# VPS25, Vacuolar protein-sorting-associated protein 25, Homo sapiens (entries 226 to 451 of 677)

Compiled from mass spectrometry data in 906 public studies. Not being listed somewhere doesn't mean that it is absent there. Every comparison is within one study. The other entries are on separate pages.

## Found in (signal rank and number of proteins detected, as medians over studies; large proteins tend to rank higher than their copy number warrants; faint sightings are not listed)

• left ventricle myocardium: rank 1600 of 2700 (2 studies, 1300 to 1800)
• urothelial tumoroids: rank 1800 of 3800 (1 study)
• adrenal gland: rank 2400 of 6300 (3 studies, 1900 to 2500)
• macrophages: rank 1900 of 3900 (1 study)
• skeletal muscle: rank 1600 of 3000 (9 studies, middle half 1500 to 2000)
• SK-N-BE(2)-C cells: rank 2100 of 4700 (1 study)
• heart: rank 1800 of 3500 (4 studies, 530 to 2600)
• internal thoracic artery endothelial cells: rank 1700 of 3000 (1 study)
• DU145 cells: rank 2400 of 6200 (2 studies, 1900 to 2900)
• synovial fibroblasts: rank 2300 of 6000 (1 study)
• coronary artery endothelial cells: rank 1900 of 3900 (2 studies, 1700 to 2100)
• MM.1S cells: rank 2400 of 6400 (6 studies, 1600 to 3400)
• PSN1 cells: rank 2900 of 8900 (1 study)
• lung adenocarcinoma cells: rank 2500 of 7100 (2 studies, 2100 to 3000)
• neuroepithelial stem cells: rank 1700 of 3200 (1 study)
• AMO-1 cells: rank 2200 of 5300 (1 study)
• bone marrow mesenchymal stromal cells: rank 2100 of 4800 (2 studies, 2100 to 2200)
• colorectal tumor: rank 2200 of 5100 (4 studies, 1900 to 2900)
• HUVEC: rank 2500 of 6500 (5 studies, 1600 to 2600)
• air-liquid interface bronchial epithelial cultures (Homo sapiens with Rhinovirus C): rank 1300 of 1900 (1 study)
• Huh7 cells: rank 2600 of 7400 (9 studies, middle half 2200 to 3300)
• differentiated neural progenitor cells: rank 2400 of 5900 (1 study)
• HCT116 cells: rank 2400 of 6000 (24 studies, middle half 2000 to 3000)
• craniopharyngioma: rank 2200 of 5300 (1 study)
• pancreatic neuroendocrine neoplasm: rank 2600 of 7000 (1 study)
• dermal fibroblasts: rank 2300 of 5700 (6 studies, 1400 to 3400)
• A375 cells: rank 2400 of 6100 (11 studies, middle half 2100 to 2800)
• Ewing sarcoma cells: rank 2600 of 7300 (1 study)
• DLD-1 cells: rank 2700 of 7800 (4 studies, 2500 to 3400)
• JeKo-1 cells: rank 2300 of 5500 (1 study)
• temporal cortex: rank 2100 of 4800 (2 studies, 1700 to 2600)
• skin: rank 2100 of 4700 (5 studies, 1200 to 2600)
• U2OS cells: rank 2500 of 6600 (13 studies, middle half 2200 to 3000)
• pancreatic duct-like organoids: rank 2200 of 5200 (2 studies, 2000 to 2500)
• HD-MB03 cells: rank 2100 of 4300 (2 studies, 2000 to 2100)
• urothelial cells (Homo sapiens with BK polyomavirus): rank 2700 of 7500 (1 study)
• MCF-7 cells: rank 2500 of 6400 (19 studies, middle half 2000 to 3000)
• H441 cells: rank 2800 of 7700 (2 studies, 2400 to 3100)
• breast tumor: rank 2600 of 6700 (1 study)
• intestinal organoid monolayers (Homo sapiens with microbial community): rank 2500 of 6300 (1 study)
• giant cell tumor of bone cells: rank 2700 of 7000 (1 study)
• stem cell-derived cardiomyocyte aggregates: rank 2000 of 4000 (1 study)
• hepatocyte spheroids: rank 1900 of 3700 (1 study)
• skin mast cells: rank 1700 of 2900 (1 study)
• NB4 cells: rank 2200 of 4900 (2 studies, 1900 to 2500)
• right ventricle myocardium: rank 1600 of 2600 (1 study)
• KG-1a cells: rank 2500 of 6000 (1 study)
• thyroid gland: rank 2000 of 4100 (2 studies, 1800 to 2300)
• blood platelets: rank 1900 of 3700 (2 studies, 1100 to 2800)
• RPE1 cells: rank 2300 of 5100 (2 studies, 2100 to 2400)
• frontal lobe: rank 1700 of 3000 (1 study)
• stratum corneum: rank 1900 of 3500 (1 study)
• urothelial tumor cells: rank 2000 of 3700 (1 study)
• HepaRG cells: rank 1600 of 2400 (1 study)
• frontal cortex: rank 2300 of 5100 (2 studies, 2100 to 2500)
• induced pluripotent stem cells: rank 2800 of 7800 (13 studies, middle half 2100 to 4200)
• cervical squamous cell carcinoma cells: rank 2600 of 6300 (1 study)
• WaGa cells (Homo sapiens with Merkel cell polyomavirus): rank 2100 of 4200 (1 study)
• SK-MEL-239 cells: rank 2200 of 4700 (1 study)
• lentoid bodies: rank 3000 of 8700 (1 study)
• nasal epithelium ALI culture (Homo sapiens with Severe acute respiratory syndrome coronavirus 2): rank 2100 of 4300 (1 study)
• SK-N-SH cells (Homo sapiens with Severe acute respiratory syndrome coronavirus 2): rank 2200 of 4600 (1 study)
• HaCaT cells: rank 2700 of 7100 (4 studies, 2100 to 3800)
• bone marrow: rank 2000 of 3800 (2 studies, 1100 to 2900)
• diffuse intrinsic pontine glioma cells: rank 1700 of 2600 (1 study)
• cholangiocytes: rank 2800 of 7500 (1 study)
• NT2-D1 cells: rank 2300 of 4800 (1 study)
• Ramos cells: rank 2600 of 6600 (3 studies, 2000 to 3100)
• soleus muscle: rank 2200 of 4700 (2 studies, 1600 to 2900)
• NCI-H2030 cells: rank 2400 of 5600 (2 studies, 1700 to 3200)
• nasal epithelium ALI culture: rank 2100 of 4300 (1 study)
• Huh7 cells (Homo sapiens with SARS coronavirus): rank 2600 of 6500 (1 study)
• NB1 cells: rank 3000 of 8300 (2 studies, 1300 to 4600)
• D283 Med cells: rank 3200 of 9600 (1 study)
• HepG2 cells: rank 2600 of 6400 (18 studies, middle half 2200 to 3200)
• astrocytes (Homo sapiens with Severe acute respiratory syndrome coronavirus 2): rank 2400 of 5600 (1 study)
• umbilical vein endothelial cells: rank 2500 of 5900 (3 studies, 1800 to 2800)
• OVSAHO cells: rank 2300 of 5000 (1 study)
• AsPC-1 cells: rank 2400 of 5300 (2 studies, 1800 to 3000)
• A549 cells (Homo sapiens with Influenza A virus): rank 2800 of 7100 (4 studies, 2400 to 5500)
• pancreatic β-like cell spheroids: rank 1600 of 2400 (1 study)
• SK-HEP-1 cells: rank 2000 of 3600 (1 study)
• brain: rank 2300 of 5100 (3 studies, 2300 to 2900)
• AML blasts: rank 2500 of 5800 (2 studies, 2400 to 2600)
• bone marrow mesenchymal stem cells: rank 2400 of 5500 (2 studies, 2300 to 2600)
• LS1034 cells: rank 2900 of 7900 (1 study)
• lung tumor: rank 2500 of 5700 (4 studies, 2100 to 3000)
• A549 cells: rank 2700 of 6500 (21 studies, middle half 2000 to 3200)
• OCI-AML5 cells: rank 2500 of 5900 (1 study)
• urothelial cells: rank 2900 of 7500 (1 study)
• gastric cancer cell lines: rank 2900 of 7500 (1 study)
• AC16 cells: rank 2700 of 6500 (2 studies, 2400 to 3000)
• THP-1 cells (Homo sapiens with Semliki Forest virus): rank 2400 of 4900 (1 study)
• astrocytes: rank 2300 of 4800 (2 studies, 2000 to 2600)
• hTERT RPE-1 cells: rank 2800 of 7100 (3 studies, 2200 to 3300)
• MCF10A cells: rank 2900 of 7300 (4 studies, 1900 to 3100)
• SNU-387 cells: rank 2700 of 6300 (2 studies, 2400 to 3000)
• gingival crevicular fluid (Homo sapiens with microbial community): rank 1700 of 2500 (1 study)
• right atrium: rank 2400 of 5200 (2 studies, 1900 to 3000)
• HT-1080 cells: rank 2800 of 6600 (4 studies, 1500 to 4900)
• mammary xenograft tumor (Homo sapiens with Mus musculus): rank 3100 of 8100 (1 study)
• MOLT-4 cells: rank 2500 of 5600 (2 studies, 2200 to 2800)
• A549-ACE2 cells (Homo sapiens with Severe acute respiratory syndrome-related coronavirus): rank 2600 of 5700 (1 study)
• SKOV3-IP1 cells: rank 2700 of 6300 (1 study)
• SNU-C5 cells (Homo sapiens with Escherichia coli): rank 3300 of 9100 (1 study)
• BeWo b30 cells: rank 2200 of 4000 (1 study)
• osteoblasts: rank 2900 of 7100 (1 study)
• prostate cancer cells: rank 3400 of 9600 (1 study)
• HGEK-16 gingival keratinocytes (Homo sapiens with Aggregatibacter actinomycetemcomitans): rank 2000 of 3300 (1 study)
• KCNR cells: rank 3200 of 8700 (1 study)
• ovarian clear cell carcinoma cells: rank 2700 of 6100 (1 study)
• skin-derived mast cells: rank 2200 of 4100 (1 study)
• differentiated neurons: rank 1900 of 3200 (1 study)
• SNU-C5 cells: rank 3100 of 8000 (1 study)
• U937 cells: rank 2500 of 5400 (6 studies, 1900 to 2700)
• Huh7 cells (Homo sapiens with Severe acute respiratory syndrome coronavirus 2): rank 2600 of 5900 (2 studies, 2400 to 2900)
• kidney tubular epithelial cells: rank 3300 of 9200 (1 study)
• AML cells: rank 2700 of 6000 (3 studies, 2100 to 2700)
• MDA-MB-231 cells: rank 2600 of 5700 (21 studies, middle half 2300 to 2900)
• K562 cells: rank 2700 of 6100 (19 studies, middle half 2400 to 3300)
• UT-7 cells: rank 2600 of 5900 (1 study)
• CD34+ hematopoietic stem/progenitor cells: rank 2900 of 7000 (1 study)
• AGS cells: rank 2500 of 5300 (3 studies, 2000 to 2600)
• SD-1 cells: rank 2600 of 5700 (1 study)
• MDA-MB-415 cells: rank 2200 of 4000 (1 study)
• endometrium: rank 2200 of 4000 (1 study)
• colon cancer cells: rank 2700 of 6100 (1 study)
• glioblastoma cells: rank 3000 of 7200 (3 studies, 2600 to 3100)
• liver: rank 2400 of 4800 (16 studies, middle half 2000 to 2700)
• TIG-3 cells: rank 2800 of 6700 (1 study)
• myocardium: rank 1900 of 2800 (1 study)
• teratoma: rank 2000 of 3400 (1 study)
• iPSC-derived neural cells: rank 3200 of 8300 (1 study)
• renal proximal tubular epithelial cells (Homo sapiens with BK polyomavirus): rank 3000 of 7500 (1 study)
• paraganglioma: rank 2100 of 3500 (1 study)
• coronary artery smooth muscle cells: rank 2100 of 3600 (2 studies)
• myotubes: rank 2400 of 4800 (1 study)
• HMEC-1 cells: rank 2000 of 3300 (1 study)
• HFF-1 cells: rank 2800 of 6500 (2 studies, 2000 to 3700)
• HGEK-16 gingival keratinocytes: rank 2000 of 3100 (1 study)
• VCaP cells: rank 2800 of 6300 (2 studies, 2400 to 3200)
• cortical organoids: rank 2500 of 4900 (3 studies, 2100 to 3000)
• MAST109 cells: rank 3300 of 8700 (1 study)
• A-498 cells: rank 3000 of 7400 (1 study)
• organotypic epidermis: rank 2900 of 6700 (1 study)
• OKF6/TERT1 cells: rank 2300 of 4100 (1 study)
• astrocytes (Homo sapiens with Human immunodeficiency virus 1 with Severe acute respiratory syndrome coronavirus 2): rank 2600 of 5600 (1 study)
• meninges: rank 2000 of 3100 (1 study)
• Mast97 cells: rank 3300 of 8700 (1 study)
• IMR-32 cells: rank 2000 of 3200 (1 study)
• RPTEC/TERT1 cells: rank 2300 of 4000 (1 study)
• SW480 cells: rank 3000 of 6900 (7 studies, 1800 to 3400)
• epidermis of skin equivalent: rank 2200 of 3700 (1 study)
• osteosarcoma cells: rank 3000 of 7100 (1 study)
• HGEK-16 gingival keratinocytes (Homo sapiens with Aggregatibacter aphrophilus): rank 2100 of 3300 (1 study)
• renal proximal tubular epithelial cells: rank 3100 of 7500 (1 study)
• carotid atherosclerotic plaque: rank 2400 of 4400 (1 study)
• fibroblasts (Homo sapiens with human cytomegalovirus): rank 2900 of 6600 (1 study)
• LNCaP cells: rank 2800 of 6300 (4 studies, 2600 to 3600)
• retinal pigment epithelium: rank 3000 of 7100 (1 study)
• BJ-5ta cells: rank 2900 of 6400 (1 study)
• iPSC-derived astrocytes: rank 3000 of 6900 (3 studies, 1600 to 4600)
• skull: rank 2400 of 4200 (2 studies, 2200 to 2500)
• Expi293F cells: rank 2100 of 3400 (1 study)
• A375R cells: rank 2700 of 5600 (1 study)
• MDA-MB-468 cells: rank 2800 of 6200 (4 studies, 2000 to 4700)
• ovarian tumor: rank 3100 of 7300 (3 studies, 1900 to 3200)
• peripheral blood leukemia cells: rank 2700 of 5600 (3 studies, 2700 to 2900)
• colon mucosa: rank 2200 of 3700 (4 studies, 1900 to 2700)
• A549-hACE2 cells: rank 3000 of 6700 (1 study)
• enteroids: rank 2900 of 6300 (1 study)
• aortic valve: rank 2300 of 3800 (1 study)
• ABC-1 cells: rank 2100 of 3300 (1 study)
• fibroblasts: rank 3000 of 6800 (5 studies, 2000 to 4100)
• monocytes (Homo sapiens with Zika virus): rank 2000 of 2800 (1 study)
• endothelial cells: rank 2400 of 4300 (1 study)
• PNT1A cells: rank 2700 of 5300 (1 study)
• T24 cells: rank 3200 of 7700 (2 studies, 2900 to 3500)
• cultured cancer cells: rank 3400 of 8300 (1 study)
• A549-hACE2 cells (Homo sapiens with Severe acute respiratory syndrome coronavirus 2): rank 3000 of 6700 (1 study)
• mammary epithelial and breast cancer cell lines: rank 2400 of 4300 (1 study)
• EBC-1 cells: rank 3100 of 7100 (1 study)
• kidney tubulointerstitium: rank 3000 of 6800 (1 study)
• foreskin fibroblasts: rank 2600 of 4900 (2 studies, 1400 to 3800)
• middle temporal gyrus: rank 2100 of 3200 (1 study)
• A549 cells (Homo sapiens with Influenza B virus): rank 2700 of 5300 (1 study)
• A549-ACE2 cells: rank 2700 of 5400 (2 studies, 2700 to 2800)
• H4 neuroglioma cells: rank 2200 of 3500 (1 study)
• right atrial appendage: rank 2300 of 3900 (1 study)
• SeAx cells: rank 2200 of 3500 (1 study)
• occipital cortex: rank 2300 of 3800 (1 study)
• A549-ACE2 cells (Homo sapiens with Severe acute respiratory syndrome coronavirus 2): rank 2700 of 5400 (2 studies, 2700 to 2800)
• pericytes (Homo sapiens with Severe acute respiratory syndrome coronavirus 2): rank 3000 of 6500 (1 study)
• KM12SM cells: rank 3100 of 6700 (1 study)
• sperm: rank 2700 of 5000 (3 studies, 1600 to 2800)
• N/TERT keratinocytes: rank 2600 of 4700 (1 study)
• sensorimotor cortex: rank 2100 of 3200 (1 study)
• peripheral blood AML blasts: rank 2800 of 5500 (1 study)
• HPNE cells: rank 2600 of 4900 (1 study)
• RC-K8 cells: rank 3300 of 7800 (1 study)
• H1792 cells: rank 2000 of 2900 (1 study)
• MRC-5 cells: rank 2600 of 4700 (2 studies, 1900 to 3300)
• HGEK-16 gingival keratinocytes (Homo sapiens with Aggregatibacter aphrophilus with Aggregatibacter actinomycetemcomitans): rank 2200 of 3300 (1 study)
• cerebral cortex: rank 2800 of 5500 (1 study)
• HUVEC-CS cells: rank 2900 of 5900 (1 study)
• HEK293A cells: rank 2500 of 4400 (1 study)
• monocyte-derived mature dendritic cells (Homo sapiens with Human alphaherpesvirus 1): rank 2400 of 3900 (1 study)
• SK-BR-3 cells: rank 2800 of 5700 (2 studies, 2000 to 3700)
• high-grade glioma: rank 2600 of 4600 (1 study)
• substantia nigra: rank 2700 of 5000 (2 studies, 2500 to 2900)
• MUTZ-3 cells: rank 2500 of 4200 (1 study)
• MO3.13 cells: rank 2100 of 3200 (1 study)
• HAP1 cells: rank 3200 of 7100 (8 studies, middle half 2600 to 3700)
• BT-20 cells: rank 3000 of 6000 (2 studies, 2400 to 3500)
• myoblasts: rank 2200 of 3400 (1 study)
• stem cell-derived cerebral organoids: rank 2800 of 5600 (1 study)
• pluripotent stem cells: rank 2900 of 5600 (1 study)
• cancer-associated fibroblasts: rank 3100 of 6700 (2 studies, 2300 to 4000)
• mesenchymal stem cells: rank 3200 of 6900 (2 studies, 2600 to 3800)
• meibomian gland carcinoma cells: rank 2400 of 3800 (1 study)
• iPSC-derived podocytes: rank 2200 of 3400 (1 study)
• pericytes (Homo sapiens with Human immunodeficiency virus 1 with Severe acute respiratory syndrome coronavirus 2): rank 3100 of 6500 (1 study)
• KM12 cells: rank 3200 of 6700 (1 study)
• ARPE-19 cells: rank 3100 of 6600 (2 studies, 2200 to 4100)
• QBI-293 cells: rank 3200 of 7000 (1 study)
• MEL202 R625G-DEG cells: rank 3400 of 7900 (1 study)